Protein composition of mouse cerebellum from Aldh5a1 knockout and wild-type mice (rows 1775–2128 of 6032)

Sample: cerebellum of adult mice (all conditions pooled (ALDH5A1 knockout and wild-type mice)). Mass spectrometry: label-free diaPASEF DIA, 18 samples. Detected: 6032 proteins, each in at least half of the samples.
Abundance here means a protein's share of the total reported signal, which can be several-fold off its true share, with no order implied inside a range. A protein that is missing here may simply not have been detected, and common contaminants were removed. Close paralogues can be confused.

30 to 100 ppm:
A0A0G2JEA5
Abi1 – Abl interactor 1
Abi2 – Abl interactor 2
Ablim2 – Actin-binding LIM protein 2
Acaca – Acetyl-CoA carboxylase 1
Acad8 – Isobutyryl-CoA dehydrogenase, mitochondrial
Acot11 – Acyl-coenzyme A thioesterase 11
Acp2 – Lysosomal acid phosphatase
Acsl3 – Fatty acid CoA ligase Acsl3
Acss2 – Acetyl-coenzyme A synthetase, cytoplasmic
Actr10 – Actin-related protein 10
Adprh – ADP-ribosylhydrolase ARH1
Afg3l1 – Mitochondrial inner membrane m-AAA protease component AFG3L1
Agfg1 – Arf-GAP domain and FG repeat-containing protein 1
Agpat3 – 1-acyl-sn-glycerol-3-phosphate acyltransferase gamma
Agpat4 – 1-acyl-sn-glycerol-3-phosphate acyltransferase delta
Aip – AH receptor-interacting protein
Alad – Delta-aminolevulinic acid dehydratase
Aldh3a2 – Aldehyde dehydrogenase family 3 member A2
Aldh4a1 – Delta-1-pyrroline-5-carboxylate dehydrogenase, mitochondrial
Aldh7a1 – Alpha-aminoadipic semialdehyde dehydrogenase
Ampd2 – AMP deaminase 2
Ap3d1 – AP-3 complex subunit delta-1
Ap3m1 – AP-3 complex subunit mu-1
Apoa4 – Apolipoprotein A-IV
Arcn1 – Coatomer subunit delta
Arhgap1 – Rho GTPase-activating protein 1
Arhgef28 – Rho guanine nucleotide exchange factor 28
Arhgef33 – Rho guanine nucleotide exchange factor 33
Arl1 – ADP-ribosylation factor-like protein 1
Arpin – Arpin
Arsb – Arylsulfatase B
Atat1 – Alpha-tubulin N-acetyltransferase 1
Atcay – Caytaxin
Bag5 – BAG family molecular chaperone regulator 5
Becn1 – Beclin-1
Bet1l – BET1-like protein
Bid – BH3-interacting domain death agonist
Bola1 – BolA-like protein 1
Bpgm – Bisphosphoglycerate mutase
Brix1 – Ribosome biogenesis protein BRX1 homolog
Cab39 – Calcium-binding protein 39
Cacna2d1 – Voltage-dependent calcium channel subunit alpha-2/delta-1
Capza1 – F-actin-capping protein subunit alpha
Cbr3 – Carbonyl reductase [NADPH] 3
Cbs – Cystathionine beta-synthase
Cbx5 – Chromobox protein homolog 5
Ccar1 – Cell division cycle and apoptosis regulator protein 1
Ccdc92 – Coiled-coil domain-containing protein 92
Cd200 – OX-2 membrane glycoprotein
Cdc5l – Cell division cycle 5-like protein
Cds2 – Phosphatidate cytidylyltransferase 2
Celf4 – CUGBP Elav-like family member 4
Cers2 – Ceramide synthase 2
Chordc1 – Cysteine and histidine-rich domain-containing protein 1
Ciapin1 – Anamorsin
Ckap5 – Cytoskeleton-associated protein 5
Clasp1 – CLIP-associating protein 1
Clint1 – Clathrin interactor 1
Clip2 – CAP-Gly domain-containing linker protein 2
Clstn1 – Calsyntenin-1
Cmpk2 – UMP-CMP kinase 2, mitochondrial
Cnr1 – Cannabinoid receptor 1
Cntfr – Ciliary neurotrophic factor receptor subunit alpha
Coasy – Bifunctional coenzyme A synthase
Commd3 – COMM domain-containing protein 3
Cope – Coatomer subunit epsilon
Cops3 – COP9 signalosome complex subunit 3
Cpne9 – Copine-9
Cryz – Quinone oxidoreductase
Csnk2a1 – Casein kinase II subunit alpha
Ctnnd1 – Catenin delta-1
Ctnnd2 – Catenin delta-2
Ctsl – Procathepsin L
Cul2 – Cullin-2
Dag1 – Dystroglycan 1
Ddx19a – ATP-dependent RNA helicase DDX19A
Ddx46 – Probable ATP-dependent RNA helicase DDX46
Dhrs4 – Dehydrogenase/reductase SDR family member 4
Dip2b – Disco-interacting protein 2 homolog B
Dlg1 – Disks large homolog 1
Dpp3 – Dipeptidyl peptidase 3
Dusp23 – Dual specificity protein phosphatase 23
Echdc1 – Ethylmalonyl-CoA decarboxylase
Eci2 – Enoyl-CoA delta isomerase 2
Eif3h – Eukaryotic translation initiation factor 3 subunit H
Eif3j1/Eif3j2 – Eukaryotic translation initiation factor 3 subunit J-A
Eif5 – Eukaryotic translation initiation factor 5
Eif6 – Eukaryotic translation initiation factor 6
Emc1 – ER membrane protein complex subunit 1
Emc3 – ER membrane protein complex subunit 3
Emc8 – ER membrane protein complex subunit 8
Emd – Emerin
Enoph1 – Enolase-phosphatase E1
Ephb1 – Ephrin type-B receptor 1
Eps8 – Epidermal growth factor receptor kinase substrate 8
Erg28 – Ergosterol biosynthetic protein 28 homolog
Ergic1 – Endoplasmic reticulum-Golgi intermediate compartment protein 1
Ethe1 – Persulfide dioxygenase ETHE1, mitochondrial
Ezr – Ezrin
Fam162a – Protein FAM162A
Farsa – Phenylalanine--tRNA ligase alpha subunit
Fbxo22 – F-box only protein 22
Flot1 – Flotillin-1
Fmr1 – Fragile X messenger ribonucleoprotein 1
Frrs1l – DOMON domain-containing protein FRRS1L
Fsd1 – Fibronectin type III and SPRY domain-containing protein 1
Fxr1 – RNA-binding protein FXR1
Gabbr2 – Gamma-aminobutyric acid type B receptor subunit 2
Gabrd – Gamma-aminobutyric acid receptor subunit delta
Gad1 – Glutamate decarboxylase 1
Gda – Guanine deaminase
Gfm1 – Elongation factor G, mitochondrial
Gltp – Glycolipid transfer protein
Gm21992 – RNA-binding protein 14
Gm2a – Ganglioside GM2 activator
Gna13 – Guanine nucleotide-binding protein subunit alpha-13
Gng4 – Guanine nucleotide-binding protein G(I)/G(S)/G(O) subunit gamma-4
Gnl1 – Guanine nucleotide-binding protein-like 1
Gorasp2 – Golgi reassembly-stacking protein 2
Gpc6 – Glypican-6
Gria4 – Glutamate receptor 4
Gripap1 – GRIP1 associated protein 1
Grk2 – Beta-adrenergic receptor kinase 1
Gtf2i – General transcription factor II-I
H1-2 – Histone H1.2
Hcfc1 – Host cell factor 1
Hdgfl2 – Hepatoma-derived growth factor-related protein 2
Hibch – 3-hydroxyisobutyryl-CoA hydrolase, mitochondrial
Hint3 – Adenosine 5'-monophosphoramidase HINT3
Hmgcl – Hydroxymethylglutaryl-CoA lyase, mitochondrial
Hsd17b8 – (3R)-3-hydroxyacyl-CoA dehydrogenase
Hsdl1 – Inactive hydroxysteroid dehydrogenase-like protein 1
Inhca – Inhibitor of carbonic anhydrase
Inpp4a – Inositol polyphosphate-4-phosphatase type I A
Isca2 – Iron-sulfur cluster assembly 2 homolog, mitochondrial
Itgb1 – Integrin beta-1
Itpka – Inositol-trisphosphate 3-kinase A
Jup – Junction plakoglobin
Kars1 – Lysine--tRNA ligase
Kcnab2 – Voltage-gated potassium channel subunit beta-2
Kcnc1 – Voltage-gated potassium channel KCNC1
Kctd8 – BTB/POZ domain-containing protein KCTD8
Khdrbs2 – KH domain-containing, RNA-binding, signal transduction-associated protein 2
Kirrel2 – Kin of IRRE-like protein 2
Kpna3 – Importin subunit alpha-4
Lactb2 – Endoribonuclease LACTB2
Lamp1 – Lysosome-associated membrane glycoprotein 1
Larp1 – La-related protein 1
Lars1 – Leucine--tRNA ligase, cytoplasmic
Lcmt1 – Leucine carboxyl methyltransferase 1
Limch1 – LIM and calponin homology domains-containing protein 1
Lpgat1 – Lysophosphatidylglycerol acyltransferase 1
Lrrc57 – Leucine-rich repeat-containing protein 57
Lsm14a – Protein LSM14 homolog A
Lsm14b – Protein LSM14 homolog B
Lypla1 – Acyl-protein thioesterase 1
Lzts1 – Leucine zipper putative tumor suppressor 1
Macrod2 – ADP-ribose glycohydrolase MACROD2
Map2k6 – Dual specificity mitogen-activated protein kinase kinase 6
Mapk10 – Stress-activated protein kinase JNK
Mapk8ip1 – C-Jun-amino-terminal kinase-interacting protein 1
Mat2b – Methionine adenosyltransferase 2 subunit beta
Mesd – LRP chaperone MESD
Mindy1 – Ubiquitin carboxyl-terminal hydrolase MINDY-1
Mob4 – MOB-like protein phocein
Mpdu1 – Mannose-P-dolichol utilization defect 1 protein
Mpp1 – 55 kDa erythrocyte membrane protein
Mras – Ras-related protein M-Ras
Mrps22 – Small ribosomal subunit protein mS22
Mrrf – Ribosome-recycling factor, mitochondrial
Msi2 – RNA-binding protein Musashi homolog 2
Mta2 – Metastasis-associated protein MTA2
Myo1d – Unconventional myosin-Id
Naga – Alpha-N-acetylgalactosaminidase
Nasp – Nuclear autoantigenic sperm protein
Nbeal1 – Neurobeachin like 1
Nck1 – SH2/SH3 adapter protein Nck1
Ncln – BOS complex subunit NCLN
Ndrg1 – Protein NDRG1
Ndufa6 – NADH dehydrogenase [ubiquinone] 1 alpha subcomplex subunit 6
Ndufb8 – NADH dehydrogenase [ubiquinone] 1 beta subcomplex subunit 8, mitochondrial
Ndufb9 – NADH dehydrogenase [ubiquinone] 1 beta subcomplex subunit 9
Nfu1 – NFU1 iron-sulfur cluster scaffold homolog, mitochondrial
Nipsnap3b – Protein NipSnap homolog 3B
Nomo1 – BOS complex subunit NOMO1
Npc2 – NPC intracellular cholesterol transporter 2
Nrdc – Nardilysin
Nudt2 – Bis(5'-nucleosyl)-tetraphosphatase [asymmetrical]
Ociad2 – OCIA domain-containing protein 2
Osgep – N(6)-L-threonylcarbamoyladenine synthase
Pcbp3 – Poly(rC)-binding protein 3
Pcdh1 – Protocadherin 1
Pcdhga11 – Protocadherin gamma A11
Pcnp – PEST proteolytic signal-containing nuclear protein
Pcyox1 – Prenylcysteine oxidase 1
Pcyt1b – Choline-phosphate cytidylyltransferase B
Pdcd10 – Programmed cell death protein 10
Pde6d – Retinal rod rhodopsin-sensitive cGMP 3',5'-cyclic phosphodiesterase subunit delta
Pdia4 – Protein disulfide-isomerase A4
Pds5b – Sister chromatid cohesion protein PDS5 homolog B
Penk – Proenkephalin-A
Pfdn4 – Prefoldin subunit 4
Pfkl – ATP-dependent 6-phosphofructokinase, liver type
Pgam5 – Serine/threonine-protein phosphatase PGAM5, mitochondrial
Phf6 – PHD finger protein 6
Pip4k2c – Phosphatidylinositol 5-phosphate 4-kinase type-2 gamma
Plxnb1 – Plexin-B1
Pmpca – Mitochondrial-processing peptidase subunit alpha
Ppih – Peptidyl-prolyl cis-trans isomerase H
Ppil1 – Peptidyl-prolyl cis-trans isomerase-like 1
Ppm1a – Protein phosphatase 1A
Ppp1r16b – Protein phosphatase 1 regulatory inhibitor subunit 16B
Ppp1r8 – Nuclear inhibitor of protein phosphatase 1
Ppp4c – Serine/threonine-protein phosphatase 4 catalytic subunit
Ppp6r2 – Serine/threonine-protein phosphatase 6 regulatory subunit 2
Ppp6r3 – Serine/threonine-protein phosphatase 6 regulatory subunit 3
Prdx4 – Peroxiredoxin-4
Preb – Guanine nucleotide-exchange factor SEC12
Prep – Prolyl endopeptidase
Prkra – Interferon-inducible double-stranded RNA-dependent protein kinase activator A
Prpf3 – U4/U6 small nuclear ribonucleoprotein Prp3
Prpf39 – Pre-mRNA-processing factor 39
Prpf8 – Pre-mRNA-processing-splicing factor 8
Prpsap1 – Phosphoribosyl pyrophosphate synthase-associated protein 1
Psmb3 – Proteasome subunit beta type-3
Psmd6 – 26S proteasome non-ATPase regulatory subunit 6
Psmd8 – 26S proteasome non-ATPase regulatory subunit 8
Psme1 – Proteasome activator complex subunit 1
Psph – Phosphoserine phosphatase
Ptprd – Receptor-type tyrosine-protein phosphatase delta
Puf60 – Poly(U)-binding-splicing factor PUF60
Pycr3 – Pyrroline-5-carboxylate reductase 3
Q8C3W1 – Uncharacterized protein C1orf198 homolog
Q8WUR0 – Protein C19orf12 homolog
Q91V76 – Ester hydrolase C11orf54 homolog
Qars1 – Glutamine--tRNA ligase
Rab30 – Ras-related protein Rab-30
Rab3gap2 – RAB3 GTPase activating protein subunit 2
Rala – Ras-related protein Ral-A
Ralb – Ras-related protein Ral-B
Ranbp3 – Ran-binding protein 3
Rangap1 – Ran GTPase-activating protein 1
Rap1b – Ras-related protein Rap-1b
Rcn2 – Reticulocalbin-2
Rdh11 – Retinol dehydrogenase 11
Reep2 – Receptor expression-enhancing protein 2
Relch – RAB11-binding protein RELCH
Rpl26 – Large ribosomal subunit protein uL24
Rps6ka5 – Ribosomal protein S6 kinase alpha-5
Ruvbl2 – RuvB-like 2
Scfd2 – Sec1 family domain-containing protein 2
Scg2 – Secretogranin-2
Sdhaf4 – Succinate dehydrogenase assembly factor 4, mitochondrial
Sec24b – SEC24 homolog B, COPII coat complex component
Sec61a2 – Protein transport protein Sec61 subunit alpha isoform 2
Sec61b – Protein transport protein Sec61 subunit beta
Sephs1 – Selenide, water dikinase 1
Septin2 – Septin-2
Sez6l2 – Seizure 6-like protein 2
Sf3a1 – Splicing factor 3A subunit 1
Sf3b5 – Splicing factor 3B subunit 5
Sh3gl1 – Endophilin-A2
Slc1a4 – Neutral amino acid transporter A
Slc23a2 – Solute carrier family 23 member 2
Slc25a13 – Electrogenic aspartate/glutamate antiporter SLC25A13, mitochondrial
Slc25a23 – Mitochondrial adenyl nucleotide antiporter SLC25A23
Slc27a1 – Long-chain fatty acid transport protein 1
Slc29a1 – Equilibrative nucleoside transporter 1
Slc44a1 – Choline transporter-like protein 1
Slirp – SRA stem-loop-interacting RNA-binding protein, mitochondrial
Smc3 – Structural maintenance of chromosomes protein 3
Snap29 – Synaptosomal-associated protein 29
Snrnp40 – U5 small nuclear ribonucleoprotein 40 kDa protein
Snrpc – U1 small nuclear ribonucleoprotein C
Snrpe – Small nuclear ribonucleoprotein E
Snrpf – Small nuclear ribonucleoprotein F
Snx1 – Sorting nexin-1
Snx27 – Sorting nexin-27
Snx5 – Sorting nexin-5
Sparcl1 – SPARC-like protein 1
Srek1 – Splicing regulatory glutamine/lysine-rich protein 1
Srgap3 – SLIT-ROBO Rho GTPase-activating protein 3
Srrm2 – Serine/arginine repetitive matrix protein 2
Ssr4 – Translocon-associated protein subunit delta
Ssrp1 – FACT complex subunit SSRP1
Stmn3 – Stathmin-3
Stoml2 – Stomatin-like protein 2, mitochondrial
Strn4 – Striatin-4
Stx2 – Syntaxin-2
Suclg2 – Succinate--CoA ligase [GDP-forming] subunit beta, mitochondrial
Sugt1 – Protein SGT1 homolog
Sumo1 – Small ubiquitin-related modifier 1
Syndig1 – Synapse differentiation-inducing gene protein 1
Syne1 – Nesprin-1
Tagln2 – Transgelin-2
Tax1bp3 – Tax1-binding protein 3
Tbc1d24 – TBC1 domain family member 24
Tbca – Tubulin-specific chaperone A
Tbcd – Tubulin-specific chaperone D
Tceal3 – Transcription elongation factor A protein-like 3
Tecpr1 – Tectonin beta-propeller repeat-containing protein 1
Them4 – Acyl-coenzyme A thioesterase THEM4
Tia1 – Cytotoxic granule associated RNA binding protein TIA1
Timm8b – Mitochondrial import inner membrane translocase subunit Tim8 B
Tiprl – TIP41-like protein
Tjp1 – Zona occludens protein 1
Tm9sf2 – Transmembrane 9 superfamily member 2
Tm9sf4 – Transmembrane 9 superfamily member 4
Tmco1 – Calcium load-activated calcium channel
Tmem109 – Voltage-gated monoatomic cation channel TMEM109
Tmem201 – Transmembrane protein 201
Tmem30a – Cell cycle control protein 50A
Tmem33 – Transmembrane protein 33
Tmem43 – Transmembrane protein 43
Tmod1 – Tropomodulin-1
Tnik – non-specific serine/threonine protein kinase
Tnpo1 – Transportin-1
Tollip – Toll-interacting protein
Top1 – DNA topoisomerase 1
Tpd52 – Tumor protein D52
Tpd52l2 – Tumor protein D54
Tph2 – Tryptophan 5-hydroxylase 2
Tpm2 – Tropomyosin beta chain
Tpmt – Thiopurine S-methyltransferase
Tppp3 – Tubulin polymerization-promoting protein family member 3
Trir – Telomerase RNA component interacting RNase
Tsg101 – Tumor susceptibility gene 101 protein
Ttc39c – Tetratricopeptide repeat protein 39C
Ttll12 – Tubulin--tyrosine ligase-like protein 12
Twf1 – Twinfilin-1
Txn2 – Thioredoxin, mitochondrial
Ube2f – NEDD8-conjugating enzyme UBE2F
Ube2r2 – Ubiquitin-conjugating enzyme E2 R2
Ubl5 – Ubiquitin-like protein 5
Ublcp1 – Ubiquitin-like domain-containing CTD phosphatase 1
Uchl5 – Ubiquitin carboxyl-terminal hydrolase isozyme L5
Ufc1 – Ubiquitin-fold modifier-conjugating enzyme 1
Uros – Uroporphyrinogen-III synthase
Usp14 – Ubiquitin carboxyl-terminal hydrolase 14
Vipas39 – Spermatogenesis-defective protein 39 homolog
Vldlr – Very low-density lipoprotein receptor
Vmp1 – Vacuole membrane protein 1
Vps26a – Vacuolar protein sorting-associated protein 26A
Vps4a – Vacuolar protein sorting-associated protein 4A
Vti1b – Vesicle transport through interaction with t-SNAREs homolog 1B
Wdr37 – WD repeat-containing protein 37
Xkr7 – XK-related protein 7
Xpo1 – Exportin-1
Ybx3 – Y-box-binding protein 3
Ykt6 – Synaptobrevin homolog YKT6
Zbtb18 – Zinc finger and BTB domain-containing protein 18
Zbtb7a – Zinc finger and BTB domain-containing protein 7A
Zfr – Zinc finger RNA-binding protein